btuE hypothetical glutathione peroxidase/vitamin B12 transport periplasmic protein BtuE, Salmonella enterica

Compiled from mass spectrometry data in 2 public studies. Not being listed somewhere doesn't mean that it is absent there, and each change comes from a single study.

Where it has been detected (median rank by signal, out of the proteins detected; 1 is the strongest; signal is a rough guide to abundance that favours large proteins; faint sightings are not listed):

- cultured cells	no. 670 of 1600 (2 studies, 220 to 1100)

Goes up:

- 1 mM 3-methylindole vs mock [Salmonella enterica serovar Typhimurium SL1344 cultures grown in LB 0.3 M NaCl for 4 h]: 1.6-fold (n=4)
- 1 mM 6-methylindole vs mock [Salmonella enterica serovar Typhimurium SL1344 cultures grown in LB 0.3 M NaCl for 4 h]: 1.7-fold (n=4)
- 1 mM 7-methylindole vs mock [Salmonella enterica serovar Typhimurium SL1344 cultures grown in LB 0.3 M NaCl for 4 h]: 1.6-fold (n=4)